## Ncald Neurocalcin-delta, Mus musculus [Q91X97]

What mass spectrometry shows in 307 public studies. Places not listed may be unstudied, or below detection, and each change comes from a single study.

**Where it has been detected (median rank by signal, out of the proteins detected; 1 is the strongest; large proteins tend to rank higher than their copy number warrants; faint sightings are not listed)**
• hippocampal neurons  rank 280 of 7300 (2 studies, 120 to 450)
• dentate gyrus granule cell layer  rank 210 of 3700 (1 study)
• spinal cord stem cell cultures  rank 350 of 4900 (1 study)
• frontal cortex  rank 370 of 4200 (3 studies, 100 to 1900)
• hypothalamus  rank 390 of 3900 (9 studies, middle half 370 to 700)
• corpus callosum  rank 460 of 5100 (2 studies, 320 to 600)
• cortex  rank 430 of 4200 (3 studies, 230 to 480)
• hippocampal CA pyramidal cell layer  rank 430 of 3800 (1 study)
• cerebral cortex  rank 560 of 4800 (14 studies, middle half 310 to 740)
• cortico-hippocampal neurons  rank 510 of 3800 (1 study)
• hippocampus  rank 540 of 4200 (43 studies, middle half 370 to 900)
• prefrontal cortex  rank 630 of 5600 (4 studies, 390 to 3100)
• striatum  rank 590 of 4900 (10 studies, middle half 490 to 860)
• dentate gyrus  rank 520 of 3800 (2 studies, 140 to 910)
• cerebral microvessels  rank 410 of 2300 (1 study)
• brainstem  rank 620 of 5000 (2 studies, 520 to 720)
• thalamus  rank 670 of 5200 (2 studies, 370 to 960)
• brain  rank 640 of 4700 (44 studies, middle half 400 to 830)
• cortical neurons  rank 700 of 5400 (6 studies, 280 to 1200)
• nucleus accumbens  rank 440 of 1700 (4 studies, 240 to 740)
• olfactory bulb  rank 700 of 3600 (3 studies, 640 to 1800)
• mixed forebrain culture  rank 680 of 3300 (1 study)
• caudate putamen  rank 470 of 1500 (1 study)
• medial forebrain bundle  rank 480 of 1500 (1 study)
• cerebellum  rank 900 of 4800 (10 studies, middle half 800 to 1300)
• MIN6 cells  rank 980 of 5600 (2 studies, 870 to 1100)
• submandibular gland  rank 820 of 3900 (1 study)
• astrocytes  rank 1100 of 6800 (2 studies, 810 to 1400)
• motor cortex  rank 610 of 2100 (1 study)
• primary neurons  rank 1300 of 9200 (1 study)
• hippocampal graft (Homo sapiens with Mus musculus)  rank 1200 of 7600 (1 study)
• neural retina  rank 1200 of 6200 (2 studies, 940 to 1500)
• spinal cord  rank 1200 of 5300 (2 studies, 770 to 1600)
• medial prefrontal cortex  rank 800 of 2400 (1 study)
• pancreatic islets  rank 1400 of 7200 (4 studies, 1000 to 2000)
• cultured hippocampal neurons  rank 1100 of 4400 (1 study)
• ventral mesencephalon  rank 650 of 1500 (1 study)
• large intestine  rank 1500 of 7300 (1 study)
• retina  rank 1200 of 4500 (11 studies, middle half 940 to 1400)
• spinal cord neural stem cells  rank 1300 of 5400 (1 study)
• circle of Willis  rank 1100 of 4000 (1 study)
• pancreatic epithelial cells  rank 1300 of 5400 (1 study)
• inhibitory forebrain neurons  rank 1100 of 3800 (1 study)
• dorsal root ganglion  rank 1600 of 7900 (3 studies, 1100 to 2100)
• lung endothelial cells  rank 600 of 900 (1 study)
• lung  rank 1500 of 6000 (16 studies, middle half 1200 to 2200)
• aorta  rank 1400 of 4400 (3 studies, 1300 to 2100)
• ventral tegmental area  rank 1200 of 3200 (1 study)
• midbrain  rank 1600 of 5100 (1 study)
• colon  rank 2000 of 8200 (4 studies, 1900 to 2100)
• forebrain excitatory neurons  rank 1500 of 4700 (1 study)
• B16 cells  rank 1700 of 5600 (1 study)
• cortical cultures  rank 1400 of 4200 (1 study)
• peripheral nerve  rank 1200 of 2900 (1 study)
• hippocampal slice culture  rank 970 of 1800 (1 study)
• forebrain  rank 1600 of 4700 (2 studies, 1100 to 2100)
• MII oocytes  rank 1700 of 5200 (2 studies)
• cortical cultures (Mus musculus with Human alphaherpesvirus 1)  rank 1500 of 4100 (1 study)
• glomeruli  rank 2300 of 9700 (1 study)
• skeletal muscle  rank 2100 of 7500 (2 studies, 2000 to 2100)
• late 2-cell embryo  rank 1700 of 5200 (2 studies, 1700 to 1800)
• intestine  rank 2100 of 7800 (2 studies, 1600 to 2700)
• stomach  rank 2200 of 7700 (3 studies, 2000 to 4300)
• small intestine  rank 2100 of 6900 (1 study)
• late 1-cell embryo  rank 1900 of 5200 (2 studies, 1700 to 2000)
• jejunum  rank 2300 of 7600 (2 studies, 2200 to 2400)
• sublingual gland  rank 1600 of 3900 (1 study)
• sciatic nerve  rank 2000 of 5500 (6 studies, 1200 to 2300)
• kidney glomerulus  rank 2500 of 8800 (1 study)
• neural stem cells  rank 1900 of 4000 (3 studies, 930 to 4800)
• microglia  rank 2300 of 5600 (6 studies, 1900 to 6400)
• KP-1 cells  rank 2000 of 3600 (1 study)
• B16-F10 cells  rank 3000 of 7400 (1 study)
• cortical neurons (Mus musculus with West Nile virus)  rank 2500 of 4800 (1 study)
• iKras PDAC cells  rank 2600 of 5100 (1 study)
• ovary  rank 3100 of 6900 (2 studies, 2900 to 3300)
• KPK cells  rank 2300 of 3700 (1 study)
• brain endothelial cells  rank 3100 of 6400 (2 studies, 2700 to 3400)
• neocortex  rank 2800 of 5100 (1 study)
• cortical GFP-negative cells  rank 2500 of 3900 (2 studies, 2000 to 3000)
• hepatocytes  rank 3000 of 5300 (2 studies, 1600 to 4400)
• muscle  rank 2400 of 3500 (1 study)
• CD8 T cells  rank 3400 of 6800 (2 studies, 2200 to 4600)
• kidney  rank 3500 of 7000 (8 studies, middle half 2400 to 4600)
• kidney tubules  rank 3500 of 6600 (1 study)
• quadriceps muscle  rank 2800 of 4000 (1 study)
• LLC cells  rank 3300 of 5500 (1 study)
• natural killer cells  rank 3100 of 4600 (1 study)
• liver  rank 3600 of 6300 (28 studies, middle half 2900 to 3900)
• heart  rank 3400 of 5800 (2 studies, 2700 to 4100)
• colon epithelium (Mus musculus with Citrobacter rodentium)  rank 3700 of 6300 (1 study)
• lung tumor  rank 3100 of 4400 (1 study)
• glomerulus  rank 3800 of 6300 (3 studies, 2600 to 4300)
• distal colon  rank 3700 of 6000 (1 study)
• neuroblastoma tumor  rank 4400 of 8200 (2 studies, 3400 to 5400)
• proximal colon  rank 3800 of 5900 (1 study)
• podocytes  rank 4300 of 7400 (1 study)
• spleen  rank 4700 of 8800 (2 studies, 3600 to 5800)
• pancreas  rank 4600 of 7900 (1 study)
• gonadal adipose tissue  rank 4200 of 6400 (1 study)
• subcutaneous white adipose tissue  rank 4400 of 7100 (2 studies, 3900 to 4800)
• pancreatic cancer cells  rank 4400 of 7100 (1 study)
• colon epithelial cells  rank 4900 of 7300 (2 studies, 4700 to 5000)
• visceral adipose tissue  rank 5500 of 8700 (1 study)
• embryo head  rank 5100 of 7400 (1 study)
• testis  rank 5700 of 8900 (2 studies, 4500 to 6800)
• subcutaneous adipose tissue  rank 5800 of 8700 (1 study)

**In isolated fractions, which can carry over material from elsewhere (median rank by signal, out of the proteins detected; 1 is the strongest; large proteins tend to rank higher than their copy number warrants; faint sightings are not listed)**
• brain and spinal cord, myelin  rank 170 of 4400 (1 study)
• striatum, synaptosomes  rank 300 of 7800 (1 study)
• hippocampus, soluble fraction  rank 170 of 1500 (1 study)
• cortical neuron neurites, neurites  rank 300 of 4500 (1 study)
• brain, extracellular vesicles  rank 190 of 1700 (4 studies, 150 to 380)
• brain, myelin  rank 190 of 1600 (1 study)
• brain, synaptoneurosomes  rank 320 of 4300 (1 study)
• brain, amyloid plaques  rank 140 of 610 (1 study)
• cortical neurons, membranes  rank 290 of 2100 (1 study)
• cerebral cortex, synaptoneurosomes  rank 490 of 5500 (2 studies, 280 to 710)
• cerebral cortex, synaptosomes  rank 560 of 6400 (2 studies, 380 to 730)
• cerebral cortex, cytosol  rank 660 of 8200 (1 study)
• hippocampus, cytosol  rank 660 of 7800 (1 study)
• brain, synaptosomes  rank 340 of 1800 (1 study)
• cortical neuron soma, soma  rank 630 of 5800 (1 study)
• hippocampus, synaptosomes  rank 550 of 3900 (6 studies, 200 to 750)
• brain, mitochondria  rank 460 of 2400 (1 study)
• synaptosomes  rank 570 of 3000 (1 study)
• inferior colliculus, synaptosome-enriched P2 fraction  rank 730 of 4700 (1 study)
• lung, extracellular vesicles  rank 640 of 2600 (1 study)
• hippocampus, P2 membrane fraction  rank 730 of 2900 (1 study)
• frontal cortex, synaptosomes  rank 740 of 2800 (1 study)
• striatum, synaptic membranes  rank 690 of 2400 (1 study)
• hippocampus, synaptic membranes  rank 790 of 2900 (1 study)
• prefrontal cortex, synaptic membranes  rank 870 of 3100 (1 study)
• brain microvessels, microvascular fragments  rank 1500 of 9100 (1 study)
• brain, nucleus  rank 890 of 3100 (1 study)

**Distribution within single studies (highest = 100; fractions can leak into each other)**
• late 2-cell embryo 100, MII oocytes 95, 4-cell embryo 88, late 1-cell embryo 83, down to blastocyst 35
• cerebral cortex 100, hippocampus 80, cerebellum 42
• brain 100, liver 17, kidney 16
• brain 100, lung 18, large intestine 9, stomach 6, down to spleen 1
• dorsal spinal cord 100, dorsal root ganglion 83, sciatic nerve 34, paw skin 5
• septum 100, frontal cortex 98, striatum 89, hippocampus 88, down to cerebellum 33

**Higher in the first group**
• APP NL-G-F knock-in vs wild type, 12 months old [CD11b-positive microglia isolated from cerebrum of mice]: 1.8-fold (n=3)
• E15.5 vs E14 [neocortex lysate of CD-1 mice]: 2-fold (n=3)
• P0 vs E17 [neocortex lysate of CD-1 mice]: 2.8-fold (n=3)
• hormone pellet (8 weeks) vs untreated [prostate tissue of mice]: quantified only in hormone-treated (n=7)
• rd10 retinal degeneration vs wild type [retinas of young adult C57BL/6J mice raised in the dark until P28 then in cyclic light]: 1.5-fold (n=6)

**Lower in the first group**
• CD3/CD28 activation for 48 h vs non-stimulated, empty vector [primary CD4+ T cells from mice transduced with an empty vector]: 1.8-fold (n=4)
• CD3/CD28 stimulation for 48 h vs not stimulated, Foxk1 knockout [CD8+ T cells from wild-type mice]: 2.6-fold (n=4)
• 4 weeks vs 1 week of age [kidney of C57BL/6J mice]: 2.2-fold (n=10)
• 4 weeks vs 1 week of age [liver of C57BL/6J mice]: 2.2-fold (n=10)
• hepatocyte Tsc1 knockout vs wild type [livers of adult female mice after 24 h fasting]: 1.3-fold (n=4)
• hepatocyte Tsc1 knockout with RagA GTP vs wild type [livers of adult female mice after 24 h fasting]: 1.6-fold (n=4)
• liver-specific Lonp1 knockout vs wild type [liver of mice]: 1.9-fold (n=3)
• Ndufs4 knockout vs non-targeting control [allograft tumors of mouse melanoma cells grown in C57BL/6 mice]: 1.9-fold (n=4)
• glutamatergic neuron-specific Fbxo7 knockout vs wild type [synaptic membrane fraction from striatum of mice]: 2.9-fold (n=3)

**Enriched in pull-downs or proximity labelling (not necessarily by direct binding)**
• Anxa1-Cre APEX2 pull-down vs Cre-negative control, Lrrk2 G2019S vehicle [streptavidin pull-downs of APEX2-biotinylated proteins from the substantia nigra pars compacta of adult mice with Anxa1-Cre-targeted dopamine neurons]: 5.2-fold (n=3)

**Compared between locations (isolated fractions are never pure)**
• brain capillary fraction vs whole brain lysate [Mus musculus]: 6.2-fold lower (n=4)
• isolated brain endothelial cells vs full brain tissue [Mus musculus]: 6.5-fold lower (n=4)
• cerebellum vs hippocampus, males [Mus musculus synaptic membranes]: 1.9-fold lower (n=4)
• cerebellum vs frontal cortex [Mus musculus]: 2.8-fold lower (n=8)
• GFP-positive interneurons vs GFP-negative cells, both from sham mice [Mus musculus]: 2.9-fold higher (n=6)
• GFP-positive interneurons vs GFP-negative cells, both sham [Mus musculus]: 3.1-fold higher (n=6)
• dentate gyrus granule cells vs CA pyramidal cells [Mus musculus]: 1.9-fold higher (n=2)
• kidney vs brain [Mus musculus]: 6.2-fold lower (n=2)
• liver vs brain [Mus musculus]: 5.8-fold lower (n=2)
• lung vs liver, ZT7 [Mus musculus nuclear extract]: 5.5-fold higher (n=3)
• lung vs liver, ZT10 [Mus musculus nuclear extract]: 4.5-fold higher (n=3)
• nucleus vs cytosol [mouse neural stem cells]: 1.8-fold lower (n=4)